# ATP-dependent RNA helicase vasa (vas) in Drosophila melanogaster

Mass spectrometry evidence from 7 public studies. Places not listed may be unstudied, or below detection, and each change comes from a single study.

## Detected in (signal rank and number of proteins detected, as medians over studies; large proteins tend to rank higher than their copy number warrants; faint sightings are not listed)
- preblastoderm embryo extract  no. 180 of 2500 (1 study)
- testis  no. 1100 of 5700 (1 study)
- embryo  no. 1000 of 1600 (1 study)
- whole body  no. 2600 of 4900 (2 studies, 710 to 4500)
- prepupa  no. 3700 of 6900 (1 study)

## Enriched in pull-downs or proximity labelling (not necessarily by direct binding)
- Vasa-GFP pull-down vs GFP alone, in anti-GFP pull-downs from ovaries of transgenic Drosophila melanogaster flies: 1300× (n=3)